Title: Homo sapiens RPS19BP1 – Active regulator of SIRT1 (entries 1 to 170 of 341)

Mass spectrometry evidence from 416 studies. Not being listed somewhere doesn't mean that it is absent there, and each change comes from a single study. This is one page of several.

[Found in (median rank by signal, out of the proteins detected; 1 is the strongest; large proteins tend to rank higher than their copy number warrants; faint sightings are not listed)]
• NT2-D1 cells: #370 of 4800 (1 study)
• Flp-In T-REx 293 cells: #1500 of 8300 (1 study)
• soleus muscle: #1200 of 5800 (1 study)
• HL-60 cells: #1500 of 4600 (2 studies, 880 to 2100)
• melanoma tumor: #1300 of 2700 (1 study)
• SK-MEL-2 cells: #2200 of 6600 (1 study)
• T24 cells: #2100 of 6100 (2 studies, 770 to 3400)
• Kasumi-1 cells: #1800 of 4500 (1 study)
• mobilized peripheral blood CD34+ cells: #2500 of 8300 (1 study)
• MOLM-13 cells: #2300 of 6600 (2 studies, 860 to 3700)
• RC-K8 cells: #2500 of 7800 (1 study)
• MD55A3 cells: #2500 of 7700 (1 study)
• cancer cell lines: #2500 of 7300 (1 study)
• A549 cells (Homo sapiens with Influenza A virus): #2700 of 8600 (3 studies, 2100 to 4600)
• HK-2 cells: #2000 of 4600 (2 studies, 1900 to 2100)
• T-REx-293 cells: #2800 of 8900 (1 study)
• pancreatic cancer cells: #2300 of 6300 (3 studies, 1700 to 2500)
• CD4+ T cells: #2600 of 7700 (2 studies, 1600 to 3700)
• giant cell tumor of bone cells: #2500 of 7000 (1 study)
• KM12C cells: #2500 of 6800 (1 study)
• HSC-6 cells: #1700 of 3200 (1 study)
• iPSC-derived cardiomyocytes: #3200 of 11000 (1 study)
• NCI-H2030 cells: #2400 of 6200 (1 study)
• SW480 cells: #2600 of 6900 (7 studies, 2000 to 4400)
• HEK293 cells: #2600 of 7100 (30 studies, middle half 2300 to 3300)
• embryonic stem cells: #2700 of 7100 (6 studies, 1300 to 5000)
• HD-MB03 cells: #2100 of 4300 (2 studies, 1900 to 2200)
• leukemic stem/progenitor cells: #2800 of 7800 (1 study)
• SF188 cells: #1700 of 2800 (1 study)
• 1321N1 cells: #3300 of 11000 (1 study)
• PSN1 cells: #3100 of 8900 (1 study)
• SNU-C5 cells (Homo sapiens with Escherichia coli): #3100 of 9100 (1 study)
• LS174T cells: #2500 of 6000 (1 study)
• DLD-1 cells: #3100 of 8900 (3 studies, 2900 to 3700)
• trophectoderm-like cells: #3100 of 8600 (1 study)
• 22Rv1 cells: #2600 of 6300 (4 studies, 960 to 3500)
• HaCaT cells: #3100 of 8400 (3 studies, 2600 to 4200)
• SNU-C5 cells: #3000 of 8000 (1 study)
• HMC3 cells: #3000 of 8100 (2 studies, 1500 to 4600)
• HCT116 cells: #2700 of 6300 (21 studies, middle half 2300 to 3300)
• SK-N-BE(2)-C cells: #2300 of 4700 (1 study)
• RD cells: #3000 of 7700 (2 studies, 2800 to 3200)
• HepG2 cells: #2900 of 7200 (15 studies, middle half 2400 to 3200)
• A2780 cells: #2900 of 7300 (3 studies, 2600 to 4300)
• SU.86.86 cells: #3000 of 7900 (1 study)
• RKO cells: #2900 of 7000 (5 studies, 2600 to 3800)
• SW620 cells: #2800 of 6800 (3 studies, 2600 to 4300)
• A431 cells: #3100 of 8000 (2 studies, 2400 to 3700)
• jejunal enteroids: #2800 of 6700 (1 study)
• osteosarcoma cells: #3000 of 7100 (1 study)
• HAP1 cells: #3000 of 7200 (8 studies, middle half 2800 to 3500)
• HT-1080 cells: #2500 of 5000 (5 studies, 2000 to 4100)
• prostate cancer cells: #3200 of 8400 (2 studies, 2800 to 3700)
• SK-MEL-147 cells: #3200 of 8000 (1 study)
• QBI-293 cells: #3000 of 7000 (1 study)
• K562 cells: #2800 of 6200 (15 studies, middle half 2200 to 3600)
• Huh7 cells: #3100 of 7500 (8 studies, middle half 2600 to 4700)
• MEG-01 cells: #3100 of 7300 (2 studies)
• VL-17A cells: #2800 of 6100 (1 study)
• 293T cells: #3200 of 7600 (1 study)
• prostate tumor orthograft (Homo sapiens with Mus musculus): #2000 of 3100 (1 study)
• 293T cells (Homo sapiens with Severe acute respiratory syndrome coronavirus 2): #3200 of 7600 (1 study)
• KM12SM cells: #3000 of 6700 (1 study)
• HaCaT cells (Homo sapiens with Human alphaherpesvirus 1): #2800 of 5800 (1 study)
• LPS141 cells: #3000 of 6600 (1 study)
• HT-29 cells: #3300 of 8300 (4 studies, 2900 to 4400)
• KYSE-270 cells: #3400 of 8300 (1 study)
• HEK293T cells: #3000 of 6400 (22 studies, middle half 2700 to 3600)
• K029A cells: #3000 of 6300 (1 study)
• A375 cells: #3000 of 6200 (9 studies, middle half 2800 to 4100)
• A375R cells: #2800 of 5600 (1 study)
• colon organoids: #3300 of 7500 (1 study)
• bone marrow mesenchymal stem cells: #3200 of 7100 (1 study)
• ChiPS4 cells: #2400 of 3900 (1 study)
• BLM cells: #3300 of 7700 (1 study)
• BE(2)-C cells: #3300 of 7400 (1 study)
• induced pluripotent stem cells: #3400 of 7800 (12 studies, middle half 3000 to 4600)
• luminal progenitor cells: #2900 of 5800 (1 study)
• MDA-MB-468 cells: #3300 of 7400 (2 studies, 2400 to 4300)
• HCT-15 cells: #2900 of 5400 (1 study)
• KM12 cells: #3200 of 6700 (1 study)
• MDA-MB-231 cells: #3000 of 6000 (10 studies, middle half 2500 to 4200)
• LNCaP cells: #3200 of 6600 (3 studies, 3200 to 3500)
• MIA PaCa-2 cells: #3200 of 6500 (6 studies, 2500 to 4900)
• Jurkat cells: #3400 of 7500 (5 studies, 3100 to 4200)
• THP-1 cells: #3200 of 6400 (3 studies, 600 to 3300)
• N/TERT-1 keratinocytes: #3300 of 6900 (1 study)
• HUVEC: #3800 of 8900 (2 studies, 2800 to 4700)
• IGROV1 cells: #2900 of 5200 (1 study)
• fibroblasts: #3500 of 7600 (1 study)
• iPSC-derived cardiomyocyte differentiation culture: #2700 of 4400 (1 study)
• PC-3 cells: #3500 of 7500 (4 studies, 3200 to 5000)
• U2OS cells: #3400 of 7000 (10 studies, middle half 2800 to 3700)
• foreskin fibroblasts: #3900 of 9000 (1 study)
• T cells: #2800 of 4700 (2 studies, 2000 to 3500)
• imBMEP-A cells: #2400 of 3500 (1 study)
• A549-ACE2 cells: #3100 of 5700 (2 studies, 2900 to 3300)
• MCF10A cells: #3500 of 7300 (4 studies, 1700 to 4100)
• Huh7 cells (Homo sapiens with Severe acute respiratory syndrome coronavirus 2): #3600 of 7600 (1 study)
• ERα-CALUX cells: #2800 of 4700 (1 study)
• NCI-H1975 cells: #3700 of 7900 (1 study)
• AMO-1 cells: #3000 of 5300 (1 study)
• ES-2 cells: #2900 of 4800 (1 study)
• A549 cells: #3600 of 7300 (13 studies, middle half 3200 to 4100)
• BeWo b30 cells: #2600 of 4000 (1 study)
• A549-ACE2 cells (Homo sapiens with Severe acute respiratory syndrome coronavirus 2): #3200 of 5700 (2 studies, 3000 to 3400)
• lung adenocarcinoma cells: #3500 of 7100 (2 studies, 2100 to 4900)
• LP-1 cells: #3800 of 8100 (1 study)
• MCF-7 cells: #3700 of 7600 (10 studies, middle half 3300 to 4100)
• DAOY cells: #3500 of 7000 (1 study)
• OCI-AML2 cells: #2800 of 4400 (1 study)
• U-87 MG cells: #3800 of 7900 (2 studies, 3700 to 3900)
• 1BR3-hTERT cells: #3700 of 7400 (1 study)
• mesenchymal stem cells: #3700 of 7200 (2 studies, 2600 to 4700)
• NIH:OVCAR-3 cells: #3100 of 4900 (1 study)
• MCF7 and T47D cells: #3800 of 7400 (1 study)
• Caco-2 cells: #3800 of 7400 (1 study)
• OCI-AML3 cells: #2900 of 4300 (1 study)
• LS180 cells: #4600 of 11000 (1 study)
• gastric cancer cell lines: #3800 of 7500 (1 study)
• MV4-11 cells: #4000 of 8100 (2 studies, 3800 to 4200)
• SKOV3-IP1 cells: #3500 of 6300 (1 study)
• SUM159PT cells: #3300 of 5400 (2 studies, 2900 to 3600)
• T-ALL cells: #3800 of 7500 (1 study)
• neural progenitor cells: #3800 of 7500 (2 studies, 3600 to 4100)
• dermal fibroblasts: #3500 of 6100 (2 studies, 2900 to 4100)
• pluripotent stem cells: #3400 of 5600 (1 study)
• HFFF2 cells (Homo sapiens with Human betaherpesvirus 5): #3700 of 6800 (1 study)
• EA.hy926 cells: #4000 of 7900 (2 studies, 3300 to 4600)
• SH-SY5Y cells: #3900 of 7500 (9 studies, middle half 3700 to 5100)
• HMy2.C1R cells: #4000 of 7700 (1 study)
• CD34+ hematopoietic stem/progenitor cells: #3800 of 7000 (1 study)
• OV231 cells: #3800 of 7200 (1 study)
• HEL cells: #3400 of 5500 (1 study)
• Caco-2 cells (Homo sapiens with Severe acute respiratory syndrome coronavirus 2): #3600 of 6100 (2 studies, 3300 to 3800)
• fibroblasts (Homo sapiens with human cytomegalovirus): #3700 of 6600 (1 study)
• GAMG cells: #4000 of 7400 (1 study)
• stem cell-derived cerebral organoids: #3400 of 5600 (1 study)
• A549 cells (Homo sapiens with Human adenovirus C serotype 5): #3500 of 5600 (1 study)
• Panc-1 cells: #3900 of 7200 (4 studies, 3000 to 5000)
• Flp-In 293 cells: #4100 of 7700 (1 study)
• neural stem cells: #4300 of 8400 (2 studies, 3000 to 5500)
• GP2d cells: #3700 of 6200 (1 study)
• SK-MEL-28 cells: #4900 of 11000 (1 study)
• EGI-1 cells: #3600 of 5800 (1 study)
• iPSC-derived neuronal cells: #4100 of 7600 (1 study)
• colon cancer cells: #3700 of 6100 (1 study)
• Hs 578T cells: #3600 of 5800 (1 study)
• Merkel cell carcinoma xenograft tumor (Homo sapiens with Mus musculus): #4900 of 11000 (1 study)
• OE33 cells: #3500 of 5500 (1 study)
• iPSC-derived midbrain progenitor cells: #3900 of 6700 (1 study)
• naive T cells: #3500 of 5400 (1 study)
• DU145 cells: #3800 of 6200 (2 studies, 3100 to 4400)
• NCI-H1568 cells: #4000 of 7200 (1 study)
• TIG-3 cells: #3900 of 6700 (1 study)
• U937 cells: #4100 of 7300 (1 study)
• peripheral blood mononuclear cells: #3900 of 6600 (1 study)
• OPM-2 cells: #4400 of 8100 (1 study)
• lung tumor: #4000 of 6800 (2 studies, 3500 to 4500)
• KM12L4a cells: #3700 of 5600 (1 study)
• Huh7 cells (Homo sapiens with SARS coronavirus): #3900 of 6500 (1 study)
• Calu-3 cells: #4200 of 7400 (2 studies, 3700 to 4700)
• cultured cancer cells: #4400 of 8300 (1 study)
• MelJuSo cells: #4000 of 6700 (1 study)
• OCI-Ly1 cells: #4400 of 7900 (1 study)
• NCI-H929 cells: #4600 of 8500 (1 study)
• WM239A cells: #4200 of 7200 (1 study)
• aortic smooth muscle cells: #3600 of 5300 (1 study)
• H441 cells: #4400 of 7700 (2 studies, 4100 to 4700)
• MOLT-4 cells: #3700 of 5600 (2 studies, 3200 to 4300)